Matrix-enriched fraction of isolated human kidney glomeruli (1 to 266 of 1064)

Glomeruli were isolated from kidney tissue of adolescent and young adult donors. They were extracted with a Triton X-100 buffer and then with an alkaline detergent buffer. The insoluble remainder was treated with nuclease and dissolved in SDS sample buffer, giving a fraction enriched in extracellular matrix, including the glomerular basement membrane, the mesangial matrix and Bowman's capsule.

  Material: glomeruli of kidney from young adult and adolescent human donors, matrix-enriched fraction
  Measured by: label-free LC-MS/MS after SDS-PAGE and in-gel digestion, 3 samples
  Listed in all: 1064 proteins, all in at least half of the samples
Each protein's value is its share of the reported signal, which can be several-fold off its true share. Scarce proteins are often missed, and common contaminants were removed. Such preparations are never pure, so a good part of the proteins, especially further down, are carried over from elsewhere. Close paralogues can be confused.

H4C1 (Histone H4): 120000 ppm; H2BC12 (Histone H2B type 1-K): 120000 ppm; H2AC20 (Histone H2A type 2-C): 80000 ppm; LAMB2 (Laminin subunit beta-2): 54000 ppm; MYH9 (non-muscle myosin heavy chain 9): 39000 ppm; HSPG2 (Heparan sulfate proteoglycan 2 (Perlecan), isoform CRA_b): 37000 ppm; COL4A2 (Collagen alpha-2(IV) chain): 37000 ppm; LAMA5 (Laminin subunit alpha-5): 34000 ppm; LAMC1 (Laminin subunit gamma-1): 30000 ppm; NID1 (Nidogen-1): 26000 ppm; COL6A3 (Collagen alpha-3(VI) chain): 22000 ppm; COL4A1 (Collagen alpha-1(IV) chain): 21000 ppm; TINAG (Tubulointerstitial nephritis antigen): 19000 ppm; H3C1 (Histone H3.1): 18000 ppm; H2BC20P (Putative histone H2B type 2-C): 17000 ppm; COL18A1 (collagen, type XVIII, alpha 1, isoform CRA_d): 15000 ppm; COL4A4 (Collagen alpha-4(IV) chain): 15000 ppm; COL4A3 (Collagen alpha-3(IV) chain): 15000 ppm.
MYL6 (Myosin light polypeptide 6): 14000 ppm; AGRN (Agrin): 14000 ppm; TINAGL1 (Tubulointerstitial nephritis antigen-like): 13000 ppm; MYL12A (myosin regulatory light chain 12A): 9900 ppm; VIM (Vimentin): 9000 ppm; HIST1H1E (Histone cluster 1, H1e): 8900 ppm; COL1A1 (Collagen alpha-1(I) chain): 8400 ppm; GPX3 (Glutathione peroxidase 3): 7900 ppm; COL6A1 (Collagen alpha-1(VI) chain): 7700 ppm; COL3A1 (Collagen alpha-1(III) chain): 6000 ppm; A0A087WTA8 (Collagen alpha-2(I) chain): 5200 ppm; MACROH2A1 (Core histone macro-H2A.1): 4500 ppm; ALB (Albumin): 4500 ppm; ACTN4 (Alpha-actinin-4): 4400 ppm; COL6A2 (Collagen alpha-2(VI) chain): 4400 ppm; MYH10 (Myosin-10): 4200 ppm; FBN1 (Fibrillin-1): 4100 ppm; LMNA (Prelamin-A/C): 3900 ppm.
TUBB4B (tubulin beta chain): 3200 ppm; VTN (Vitronectin): 3100 ppm; CLU (Clusterin): 3100 ppm; TUFM (Elongation factor Tu, mitochondrial): 2900 ppm; NID2 (Nidogen-2): 2700 ppm; TUBA1C (tubulin alpha chain): 2700 ppm; C3 (Complement C3): 2500 ppm; H2AZ2 (Histone H2A.V): 2400 ppm; BCAM (Basal cell adhesion molecule): 2200 ppm; LAMB1 (Laminin subunit beta-1): 2100 ppm; SPTAN1 (Spectrin alpha chain, non-erythrocytic 1): 2000 ppm; RPS27A (Ubiquitin-ribosomal protein eS31 fusion protein): 2000 ppm; FN1 (fibronectin 1, isoform CRA_n): 2000 ppm; SERPINA1 (alpha-1-antitrypsin): 1900 ppm; PCK2 (Phosphoenolpyruvate carboxykinase [GTP], mitochondrial): 1800 ppm; BGN (biglycan): 1800 ppm; ATP5F1A (ATP synthase F(1) complex subunit alpha, mitochondrial): 1700 ppm; MME (Neprilysin): 1700 ppm.
NES (nestin, isoform CRA_c): 1600 ppm; HSPB1 (Heat shock protein beta-1): 1500 ppm; E9PR44 (Alpha-crystallin B chain): 1500 ppm; SBSPON (Somatomedin-B and thrombospondin type-1 domain-containing protein): 1400 ppm; DEFA1 (Neutrophil defensin 1): 1400 ppm; KRT8 (Keratin, type II cytoskeletal 8): 1400 ppm; SPTBN1 (Spectrin beta chain, non-erythrocytic 1): 1300 ppm; C5 (Complement C5): 1300 ppm; H2AC21 (Histone H2A type 2-B): 1200 ppm; CLTC (Clathrin heavy chain): 1200 ppm; UMOD (Uromodulin): 1200 ppm; TGM2 (Protein-glutamine gamma-glutamyltransferase 2): 1100 ppm; DSP (Desmoplakin): 1100 ppm; APOE (Apolipoprotein E): 1100 ppm; ALDH6A1 (Methylmalonate-semialdehyde/malonate-semialdehyde dehydrogenase [acylating], mitochondrial): 1000 ppm; LGALS1 (Galectin-1): 990 ppm; NPNT (Nephronectin): 920 ppm; PLEC (Plectin): 910 ppm.
C4A (Complement C4-A): 910 ppm; APCS (Serum amyloid P-component): 910 ppm; IGHV4-31 (Uncharacterized protein DKFZp686G11190): 910 ppm; H1-0 (Histone H1.0): 890 ppm; AMBP (Protein AMBP): 870 ppm; ATP5F1B (ATP synthase F(1) complex subunit beta, mitochondrial): 820 ppm; EMILIN1 (EMILIN-1): 810 ppm; C8G (Complement component C8 gamma chain): 800 ppm; SLC25A5 (ADP/ATP translocase 2): 800 ppm; Q7Z3Y4 (Ig-like domain-containing protein): 790 ppm; HBB (Hemoglobin subunit beta): 780 ppm; C9 (Complement component 9, isoform CRA_a): 770 ppm; BANF1 (Barrier-to-autointegration factor): 760 ppm; ALDH4A1 (Delta-1-pyrroline-5-carboxylate dehydrogenase, mitochondrial): 690 ppm; ACAT1 (Acetyl-CoA acetyltransferase, mitochondrial): 660 ppm; ACSM2B (cDNA FLJ76695, highly similar to Homo sapiens acyl-CoA synthetase medium-chain family member 2 (ACSM2), nuclear gene encoding mitochondrial protein, mRNA): 650 ppm; MYL9 (Myosin regulatory light polypeptide 9): 590 ppm; GSN (cDNA FLJ53698, highly similar to Gelsolin): 570 ppm.
EEF1A1 (elongation factor 1-alpha): 540 ppm; MSN (Moesin): 530 ppm; MYO1C (Unconventional myosin-Ic): 530 ppm; HSPD1 (60 kDa heat shock protein, mitochondrial): 520 ppm; DCN (Decorin): 520 ppm; VDAC2 (Voltage-dependent anion-selective channel protein 2): 500 ppm; PKM (Pyruvate kinase PKM): 500 ppm; EHHADH (Peroxisomal bifunctional enzyme): 490 ppm; GNAI2 (Guanine nucleotide-binding protein G(i) subunit alpha-2): 490 ppm; HNRNPM (Heterogeneous nuclear ribonucleoprotein M): 470 ppm; VDAC1 (Non-selective voltage-gated ion channel VDAC1): 470 ppm; TUBB (Tubulin beta chain): 460 ppm; ASPN (Asporin): 460 ppm; CD59 (CD59 glycoprotein): 450 ppm; ASS1 (Argininosuccinate synthase): 450 ppm; COL4A6 (Col4a6 protein): 450 ppm; POSTN (Periostin): 430 ppm; HADHB (Trifunctional enzyme subunit beta, mitochondrial): 430 ppm.
H3-3A (Histone H3.3): 420 ppm; TGFBI (Transforming growth factor-beta-induced protein ig-h3): 410 ppm; JUP (Junction plakoglobin): 390 ppm; HSPA9 (HSPA9 protein): 380 ppm; FLNA (Filamin-A): 370 ppm; MYH11 (Myosin-11): 370 ppm; HADHA (Trifunctional enzyme subunit alpha, mitochondrial): 370 ppm; TLN1 (Talin-1): 360 ppm; FGB (Fibrinogen beta chain): 360 ppm; ACSF2 (Medium-chain acyl-CoA ligase ACSF2, mitochondrial): 360 ppm; BHMT (cDNA, FLJ96222, highly similar to Homo sapiens betaine-homocysteine methyltransferase (BHMT), mRNA): 360 ppm; GATM (Glycine amidinotransferase (L-arginine:glycine amidinotransferase), isoform CRA_a): 360 ppm; HSPA1B (Heat shock 70 kDa protein 1B): 350 ppm; S6BGD6 (IgG L chain): 340 ppm; SSBP1 (Single-stranded DNA-binding protein, mitochondrial): 340 ppm; LMNB2 (Lamin-B2): 330 ppm; TPM4 (Tropomyosin alpha-4 chain): 330 ppm; GAPDH (Glyceraldehyde-3-phosphate dehydrogenase): 330 ppm.
GNB1 (cDNA, FLJ92996, highly similar to Homo sapiens guanine nucleotide binding protein (G protein), beta polypeptide 1 (GNB1), mRNA): 320 ppm; ALDOB (Fructose-bisphosphate aldolase B): 320 ppm; APOA4 (Apolipoprotein A-IV): 320 ppm; ATP5C1 (ATP synthase subunit gamma): 320 ppm; VCL (Vinculin): 320 ppm; KRT19 (Keratin, type I cytoskeletal 19): 320 ppm; VWA1 (von Willebrand factor A domain-containing protein 1): 310 ppm; SRSF7 (Serine/arginine-rich splicing factor 7): 300 ppm; IGHA1 (cDNA FLJ14473 fis, clone MAMMA1001080, highly similar to Homo sapiens SNC73 protein (SNC73) mRNA): 300 ppm; KRT18 (Keratin, type I cytoskeletal 18): 300 ppm; AK4 (Adenylate kinase 4, mitochondrial): 290 ppm; APOA1 (Apolipoprotein A-I): 280 ppm; HSP90AB1 (Heat shock protein HSP 90-beta): 280 ppm; ECHS1 (Enoyl-CoA hydratase, mitochondrial): 280 ppm; CMBL (Carboxymethylenebutenolidase homolog): 280 ppm; PC (Pyruvate carboxylase, mitochondrial): 280 ppm; ATP1A1 (Sodium/potassium-transporting ATPase subunit alpha-1): 270 ppm; TUBA4A (Tubulin alpha-4A chain): 270 ppm.
LRPPRC (Leucine-rich PPR motif-containing protein, mitochondrial): 270 ppm; RPL7 (60S ribosomal protein L7): 260 ppm; MACROH2A2 (Core histone macro-H2A.2): 260 ppm; ACAA2 (3-ketoacyl-CoA thiolase, mitochondrial): 260 ppm; A0A087X1U4 (Methyl-CpG-binding protein 2): 250 ppm; PPIA (Peptidyl-prolyl cis-trans isomerase A): 250 ppm; ANXA2 (Annexin A2): 250 ppm; IGHG2 (Uncharacterized protein DKFZp686I04196): 240 ppm; H2AC25 (Histone H2A type 3): 240 ppm; H1-10 (Histone H1.10): 240 ppm; SLC25A3 (Phosphate carrier protein, mitochondrial): 230 ppm; TUBA1A (Tubulin alpha-1A chain): 220 ppm; HP1BP3 (Heterochromatin protein 1-binding protein 3): 210 ppm; PPP2R1B (Serine/threonine-protein phosphatase 2A 65 kDa regulatory subunit A beta isoform): 210 ppm; MYO1D (Unconventional myosin-Id): 210 ppm; TXN (Thioredoxin): 210 ppm; HNRNPH2 (Heterogeneous nuclear ribonucleoprotein H2): 210 ppm; C6 (Complement component C6): 210 ppm.
PML (Protein PML): 210 ppm; MPO (Myeloperoxidase): 210 ppm; DPT (Dermatopontin): 200 ppm; RPS8 (Small ribosomal subunit protein eS8): 200 ppm; LGALS3 (Galectin): 200 ppm; DYNC1H1 (Cytoplasmic dynein 1 heavy chain 1): 200 ppm; HNRNPA2B1 (Heterogeneous nuclear ribonucleoproteins A2/B1): 200 ppm; FGG (Fibrinogen gamma chain): 190 ppm; SHMT1 (Serine hydroxymethyltransferase): 190 ppm; C4B (Complement C4-B): 190 ppm; NDUFS1 (NADH-ubiquinone oxidoreductase 75 kDa subunit, mitochondrial): 190 ppm; XRCC6 (X-ray repair cross-complementing protein 6): 180 ppm; B4DEA8 (cDNA FLJ56425, highly similar to Very-long-chain specific acyl-CoAdehydrogenase, mitochondrial): 180 ppm; FTCD (Formimidoyltransferase-cyclodeaminase): 180 ppm; ARF4 (ADP-ribosylation factor 4): 170 ppm; MCCC2 (Methylcrotonoyl-CoA carboxylase beta chain, mitochondrial): 170 ppm; CTSG (Cathepsin G): 170 ppm; FGA (Fibrinogen alpha chain): 170 ppm.
DPEP1 (dipeptidase): 170 ppm; GLS (Glutaminase kidney isoform, mitochondrial): 170 ppm; LTF (lactoferrin): 170 ppm; RPL6 (Large ribosomal subunit protein eL6): 160 ppm; DCXR (L-xylulose reductase): 160 ppm; HBA1 (Hemoglobin subunit alpha): 160 ppm; COPA (Coatomer subunit alpha): 160 ppm; GLUD1 (Glutamate dehydrogenase 1, mitochondrial): 160 ppm; LUM (Lumican): 160 ppm; PRDX1 (cDNA, FLJ92164, highly similar to Homo sapiens peroxiredoxin 1 (PRDX1), mRNA): 160 ppm; MCCC1 (Methylcrotonoyl-CoA carboxylase subunit alpha, mitochondrial): 160 ppm; CALM2 (cDNA, FLJ96792, highly similar to Homo sapiens calmodulin 2 (phosphorylase kinase, delta) (CALM2), mRNA): 160 ppm; GOT2 (aspartate aminotransferase): 160 ppm; PRDX2 (cDNA FLJ60461, highly similar to Peroxiredoxin-2): 160 ppm; RPL18 (60S ribosomal protein L18): 160 ppm; PFN1 (Profilin-1): 160 ppm; IMMT (MICOS complex subunit MIC60): 150 ppm; ABHD14A-ACY1 (ABHD14A-ACY1 readthrough): 150 ppm.
HSPA5 (Endoplasmic reticulum chaperone BiP): 150 ppm; COL12A1 (Collagen alpha-1(XII) chain): 150 ppm; RPL4 (Large ribosomal subunit protein uL4): 150 ppm; NUMA1 (Nuclear mitotic apparatus protein 1): 150 ppm; RPL14 (Rpl14 protein): 150 ppm; MYO1B (Unconventional myosin-Ib): 150 ppm; ACTN1 (Alpha-actinin-1): 150 ppm; EEF2 (Elongation factor 2): 140 ppm; PRODH2 (Hydroxyproline dehydrogenase): 140 ppm; VDAC3 (Non-selective voltage-gated ion channel VDAC3): 140 ppm; ITGB1 (Integrin beta-1): 140 ppm; LYZ (Lysozyme C): 140 ppm; SERPINH1 (Serpin H1): 140 ppm; CD81 (tetraspanin): 140 ppm; UQCRC2 (Cytochrome b-c1 complex subunit 2, mitochondrial): 140 ppm; LGALS8 (Galectin): 140 ppm; CBR1 (Carbonyl reductase [NADPH] 1): 140 ppm; FBP1 (Fructose-1,6-bisphosphatase 1): 140 ppm.
AP2M1 (cDNA FLJ53069, highly similar to AP-2 complex subunit mu-1): 140 ppm; PRELP (Prolargin): 140 ppm; DLST (Dihydrolipoyllysine-residue succinyltransferase component of 2-oxoglutarate dehydrogenase complex, mitochondrial): 140 ppm; RPL17 (60S ribosomal protein L17): 130 ppm; TKFC (Triokinase/FMN cyclase): 130 ppm; MDH2 (malate dehydrogenase): 130 ppm; GLYAT (Glycine N-acyltransferase): 130 ppm; SUCLG2 (Succinate--CoA ligase [GDP-forming] subunit beta, mitochondrial): 130 ppm; MIF (Macrophage migration inhibitory factor): 130 ppm; AQP1 (cDNA FLJ51915, highly similar to Aquaporin-1): 130 ppm; ATP5PO (ATP synthase peripheral stalk subunit OSCP, mitochondrial): 130 ppm; GNB2 (Guanine nucleotide-binding protein G(I)/G(S)/G(T) subunit beta-2): 130 ppm; DLAT (Acetyltransferase component of pyruvate dehydrogenase complex): 130 ppm; RPL27A (ribosomal protein L27A): 130 ppm; S100A9 (Protein S100-A9): 130 ppm; RAC1 (Ras-related C3 botulinum toxin substrate 1): 120 ppm; MGST3 (Glutathione S-transferase 3, mitochondrial): 120 ppm; MATN2 (matrilin 2, isoform CRA_a): 120 ppm.
CHMP4B (Charged multivesicular body protein 4b): 120 ppm; RPL24 (Large ribosomal subunit protein eL24): 120 ppm; PCK1 (Phosphoenolpyruvate carboxykinase, cytosolic [GTP]): 120 ppm; TUBB4A (Tubulin beta-4A chain): 120 ppm; ARF3 (ADP-ribosylation factor 3): 120 ppm; RAP1A (Ras-related protein Rap-1A): 120 ppm; DECR1 (2,4-dienoyl-CoA reductase [(3E)-enoyl-CoA-producing], mitochondrial): 120 ppm; COL5A2 (Collagen alpha-2(V) chain): 110 ppm; COL7A1 (Collagen alpha-1(VII) chain): 110 ppm; PCBP1 (Poly(rC)-binding protein 1): 110 ppm; FRAS1 (Extracellular matrix organizing protein FRAS1): 110 ppm; ACSL1 (cDNA FLJ76467, highly similar to Homo sapiens acyl-CoA synthetase long-chain family member 1 (ACSL1), mRNA): 110 ppm; ANXA6 (Annexin A6): 110 ppm; MACROD1 (ADP-ribose glycohydrolase MACROD1): 110 ppm; SLC25A6 (ADP/ATP translocase 3): 110 ppm; SRSF1 (Serine/arginine-rich-splicing factor 1): 110 ppm; EIF4A1 (cDNA FLJ78244, highly similar to Homo sapiens eukaryotic translation initiation factor 4A, isoform 1 (EIF4A1), mRNA): 110 ppm; TPM1 (tropomyosin 1 (alpha), isoform CRA_f): 110 ppm.
COL5A1 (collagen type V alpha 1): 110 ppm; RPS15A (40S ribosomal protein S15a): 110 ppm; HNRNPH1 (Heterogeneous nuclear ribonucleoprotein H): 110 ppm; HSPE1 (heat shock 10kDa protein 1 (chaperonin 10), isoform CRA_d): 110 ppm; C1QBP (cDNA FLJ75700, highly similar to Homo sapiens complement component 1, q subcomponent binding protein (C1QBP), nuclear gene encoding mitochondrial protein, mRNA): 100 ppm; TNC (tenascin C (hexabrachion), isoform CRA_a): 100 ppm; S100A8 (Protein S100-A8): 100 ppm; UBA1 (Ubiquitin-like modifier-activating enzyme 1): 100 ppm; ACAD11 (Acyl-CoA dehydrogenase family member 11): 100 ppm; PTRF (cDNA FLJ53495, highly similar to Polymerase I and transcript release factor): 100 ppm; RPL18A (60S ribosomal protein L18a): 100 ppm; COX2 (Cytochrome c oxidase subunit 2): 100 ppm; SUCLG1 (Succinate--CoA ligase [ADP/GDP-forming] subunit alpha, mitochondrial): 100 ppm; RPL7A (Large ribosomal subunit protein eL8): 100 ppm.

After histones, the top of the list is dominated by the mature glomerular basement membrane: laminin β2, α5 and γ1, which form laminin-521, together with perlecan, nidogen-1, agrin and the collagen IV α3 and α4 chains. Laminin β1 ranks much lower. Collagen IV α1/α2 and interstitial collagens I, III and VI probably come from the mesangium, Bowman's capsule and adherent vessels.